**Metabolites identified by spectral matching in pooled tissues of Cercis glabra**

Cercis glabra is a redbud tree of the legume family native to China. Several of its tissues were pooled and analysed by untargeted liquid chromatography with tandem mass spectrometry. Compounds were named by matching their fragment spectra to reference libraries, so this is a partial list of confidently matched metabolites rather than a full inventory.

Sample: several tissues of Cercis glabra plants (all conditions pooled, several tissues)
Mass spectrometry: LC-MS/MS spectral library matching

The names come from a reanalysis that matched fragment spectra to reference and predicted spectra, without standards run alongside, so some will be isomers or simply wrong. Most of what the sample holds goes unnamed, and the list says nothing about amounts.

2-Isopropylmalic acid
3-O-Methylquercetin
4-Oxododecanedioic acid
5'-Methylthioadenosine
Caftaric acid
Choline
Citramalic acid
Citric acid
Dihydrokaempferol
Ellagic acid
Eucomic acid
Gallic acid
Glutamic acid
Homobutein
Jasmonic acid
Malic acid
Methyl ferulate
Methyl gallate
N-Acetylphenylalanine
Phenylalanine
Phloretin
Pyridoxal
Resveratrol
Sinapaldehyde
Sinapic acid
Tartaric acid
Tryptophan

Much of the list comes from phenolic metabolism: gallic acid, methyl gallate and ellagic acid (building blocks of hydrolysable tannins), flavonoids such as dihydrokaempferol and 3-O-methylquercetin, the stilbene resveratrol, and phenylpropanoids including sinapic acid, sinapaldehyde and methyl ferulate. Organic acids typical of plant tissues, such as malic, citric, tartaric and citramalic acid, also appear, along with the stress hormone jasmonic acid. Each compound was matched in a single run, and library matching cannot always separate closely related isomers.